Epsin-1 (epn1a) in Danio rerio

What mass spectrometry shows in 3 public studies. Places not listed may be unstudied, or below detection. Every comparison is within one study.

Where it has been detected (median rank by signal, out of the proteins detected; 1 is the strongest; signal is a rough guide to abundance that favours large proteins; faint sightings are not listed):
sperm: #2200 of 4700 (1 study)
liver: #2600 of 5200 (1 study)
PAC2 cells: #4400 of 6400 (1 study)